Rattus norvegicus Atp6v0a1, V-type proton ATPase 116 kDa subunit a 1

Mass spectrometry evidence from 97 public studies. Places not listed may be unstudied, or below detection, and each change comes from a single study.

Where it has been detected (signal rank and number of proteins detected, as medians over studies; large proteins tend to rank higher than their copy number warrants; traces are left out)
  lateral septum; rank 55 of 3800 (1 study)
  medial amygdala; rank 83 of 4500 (1 study)
  cerebral cortex; rank 100 of 3900 (1 study)
  frontal cortex; rank 140 of 5800 (2 studies, 130 to 140)
  neurointermediate lobe of pituitary; rank 160 of 7400 (2 studies, 140 to 180)
  hippocampus; rank 120 of 4000 (11 studies, middle half 98 to 170)
  cerebellum molecular layer; rank 150 of 5100 (1 study)
  nucleus accumbens; rank 250 of 5900 (2 studies, 220 to 280)
  spinal dorsal horn; rank 160 of 1700 (1 study)
  medial prefrontal cortex; rank 270 of 4500 (1 study)
  neocortex; rank 250 of 3300 (1 study)
  cerebellar white matter; rank 320 of 4900 (1 study)
  brain; rank 250 of 3000 (8 studies, middle half 170 to 300)
  biotube graft; rank 210 of 1600 (1 study)
  cortical neurons; rank 330 of 3300 (2 studies, 310 to 350)
  bone marrow mesenchymal stromal cells; rank 490 of 7300 (1 study)
  NR8383 macrophages; rank 240 of 1300 (1 study)
  cultured neuronal cells; rank 530 of 6300 (1 study)
  INS-1E cells; rank 530 of 6300 (2 studies, 510 to 560)
  spinal cord; rank 530 of 5500 (4 studies, 210 to 680)
  INS-1 cells; rank 590 of 5000 (1 study)
  NR8383 cells; rank 530 of 3700 (2 studies, 240 to 820)
  INS-1 832/13 cells; rank 540 of 3200 (1 study)
  blood; rank 350 of 1400 (1 study)
  retina; rank 260 of 690 (1 study)
  oligodendrocyte precursor cells; rank 580 of 3400 (1 study)
  R28 cells; rank 720 of 4200 (1 study)
  PC12 cells; rank 780 of 3600 (3 studies, 570 to 2400)
  Sertoli cells; rank 1100 of 4400 (1 study)
  cardiomyocyte-neuron co-culture; rank 940 of 2500 (1 study)
  visual cortex; rank 840 of 1900 (1 study)
  primitive heart tube; rank 1600 of 7100 (1 study)
  atrial cardiomyocytes; rank 1300 of 4400 (1 study)
  C6 cells; rank 730 of 1300 (1 study)
  trigeminal ganglion; rank 1400 of 4800 (1 study)
  ependymal cells; rank 690 of 1100 (1 study)
  heart primordium; rank 2000 of 7200 (1 study)
  prostate; rank 1500 of 3900 (1 study)
  cardiomyocytes; rank 1600 of 4000 (3 studies, 860 to 2000)
  cochlea; rank 1100 of 2000 (1 study)
  kidney; rank 1800 of 5100 (5 studies, 1300 to 2400)
  right atrium; rank 2000 of 5700 (1 study)
  left atrium; rank 2000 of 5600 (1 study)
  left ventricle; rank 2000 of 5400 (1 study)
  heart left ventricle; rank 1600 of 3400 (3 studies, 1400 to 2400)
  glomerulus; rank 2200 of 6200 (1 study)
  kidney tubules; rank 2100 of 5900 (1 study)
  cardiac fibroblasts; rank 1500 of 2800 (1 study)
  astrocytes; rank 1900 of 3700 (1 study)
  lung; rank 2300 of 5100 (3 studies, 1700 to 2400)
  submandibular gland; rank 2300 of 4700 (1 study)
  liver; rank 2200 of 4100 (5 studies, 1700 to 2900)
  RCS cells; rank 2200 of 3400 (1 study)
  heart; rank 2700 of 4600 (5 studies, 1700 to 2900)
  right ventricle; rank 2800 of 5300 (1 study)
  testis; rank 3700 of 5600 (1 study)

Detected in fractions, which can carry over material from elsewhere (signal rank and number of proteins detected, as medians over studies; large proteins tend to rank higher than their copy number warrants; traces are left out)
  brain, synaptic vesicles; rank 6 of 2300 (2 studies, 4 to 7)
  hippocampus, synaptosomes; rank 35 of 2100 (1 study)
  cultured neurons, membranes; rank 40 of 2300 (1 study)
  frontal cortex, synaptosomes; rank 94 of 6700 (1 study)
  hippocampus, synaptoneurosomes; rank 82 of 3800 (1 study)
  prefrontal cortex, synaptosomes; rank 57 of 1800 (1 study)
  striatum, membranes; rank 77 of 2400 (1 study)
  INS-1E cells, nucleus; rank 260 of 9300 (1 study)
  INS-1E cells, membranes; rank 270 of 9300 (1 study)
  L6 myoblasts, membranes; rank 450 of 6200 (1 study)
  prefrontal cortex, non-synaptic mitochondria; rank 240 of 960 (1 study)
  PC12 cells, culture medium; rank 320 of 1600 (2 studies, 180 to 450)
  cardiomyocytes, membranes and myofilaments; rank 440 of 1500 (1 study)
  liver, microsomes; rank 860 of 5400 (1 study)

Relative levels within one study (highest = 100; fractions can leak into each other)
  left ventricle 100, left atrium 97, right atrium 94, right ventricle 44
  brain 100, lung 3, kidney 3, spleen 2, down to testis 2
  kidney 100, lung 75, skeletal muscle 60, testis 41
  angiotumoroids 100, microvascular fragment spheroids 60, tumor cell spheroids 26
  fractions of INS-1E cells: nucleus 100, membranes 55, whole 26, cytoplasm 2

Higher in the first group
  angiotumoroids of primary rat breast tumor cells co-cultured with adipose-derived microvascular fragments in low-attachment culture vs spheroids of primary rat breast tumor cells grown in low-attachment culture; angiotumoroid (tumor cells plus microvascular fragments) vs tumor cell spheroid: 3.5× (n=4)
  angiotumoroids of primary rat breast tumor cells co-cultured with adipose-derived microvascular fragments in low-attachment culture vs spheroids of rat adipose-derived microvascular fragments grown in low-attachment culture; angiotumoroid (tumor cells plus microvascular fragments) vs microvascular fragment spheroid: 1.7× (n=4)

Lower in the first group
  secreted proteins in the culture medium of rat PC12 cells; VAMP7 knockout vs wild type: 4.6× (n=3)

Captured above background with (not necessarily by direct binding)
  anti-AKAP2 immunoprecipitations from primary rat cardiac fibroblasts; AKAP2 immunoprecipitation vs control IgG: quantified only in AKAP2 IP (n=3)

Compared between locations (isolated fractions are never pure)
  Rattus norvegicus brain; synaptic vesicle fraction vs synaptosome fraction: 16× higher (n=3)
  Rattus norvegicus INS-1E cells; cytoplasm vs total lysate: 15× lower (n=3)
  Rattus norvegicus INS-1E cells; membrane fraction vs total lysate: 1.7× higher (n=3)
  Rattus norvegicus INS-1E cells; nucleus vs total lysate: 3.5× higher (n=3)
  Rattus norvegicus; liver vs brain: 49× lower (n=8, technical repeats)
  heart tissue of rats; right atrium vs right ventricle: 2.1× higher (n=3)
  Rattus norvegicus; testis vs kidney: 2.3× lower (n=4)